## Sphingolipid composition of the choroid/RPE in aged male C57BL/6J mice on a control diet

The back of the eye, comprising the retinal pigment epithelium and the choroid, was dissected from aged male C57BL/6J mice on a standard control diet. Sphingolipids were quantified with a targeted LC-MS/MS panel of sphingoid bases, ceramides, dihydroceramides, glycosphingolipids, sphingomyelins and 1-deoxysphingolipids.

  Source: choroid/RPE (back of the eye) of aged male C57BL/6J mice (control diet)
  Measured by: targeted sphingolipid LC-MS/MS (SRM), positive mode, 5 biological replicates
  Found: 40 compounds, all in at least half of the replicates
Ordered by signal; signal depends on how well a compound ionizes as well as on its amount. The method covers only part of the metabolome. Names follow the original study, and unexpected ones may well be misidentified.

1. SM 34:1
2. HexCer 18:1;O2/16:0
3. SM 38:1
4. SM 36:1
5. HexCer 18:1;O2/20:0
6. Cer 18:1;O2/24:0
7. Cer 18:1;O2/22:0
8. Cer 18:1;O2/16:0
9. SM 38:2
10. SM 36:2
11. HexCer 18:1;O2/18:0
12. Cer 18:1;O2/24:1
13. SM 40:1
14. SM 34:2
15. LacCer 18:1;O2/24:0
16. Cer 18:1;O2/20:0
17. SM 40:2
18. Cer 18:1;O2/18:0
19. LacCer 18:1;O2/16:0
20. LacCer 18:1;O2/24:1
21. Cer 18:1;O2/23:0
22. Sphingosine
23. SM 32:1
24. Cer 18:0;O2/16:0
25. Cer 18:0;O2/22:0
26. Cer 18:1;O2/22:1
27. Cer 18:0;O2/24:0
28. Cer 18:0;O2/20:0
29. Sphinganine
30. 1-Deoxysphinganine
31. Cer 18:0;O2/24:1
32. Cer 18:0;O2/18:0
33. Cer 18:1;O2/14:0
34. Cer 18:0;O2/14:0
35. Cer 18:0;O/22:0
36. SM 32:2
37. Cer 18:0;O/20:0
38. Cer 18:1;O2/16:1
39. Cer 18:0;O/24:1
40. Cer 18:0;O/18:0

Sphingomyelins lead, with SM 34:1 first, but hexosylceramides are prominent, and HexCer 18:1;O2/16:0 ranks second. The choroid is highly vascular, so blood-borne lipids contribute to this material. Ion response differs between lipid classes, so ranks across classes are only approximate.